Felis catus WDR1 – WD repeat domain 1 [M3WEW2]

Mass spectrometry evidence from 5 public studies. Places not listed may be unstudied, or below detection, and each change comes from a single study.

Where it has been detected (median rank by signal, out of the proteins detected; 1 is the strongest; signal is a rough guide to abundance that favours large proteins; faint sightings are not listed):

• oocytes | #110 of 3200 (1 study)
• renal cortex | #150 of 2600 (1 study)
• renal medulla | #140 of 2400 (1 study)
• brain | #470 of 1300 (1 study)
• skeletal muscle | #590 of 2100 (1 study)
• blood serum | #770 of 1600 (1 study)
• connective tissue | #1000 of 1800 (1 study)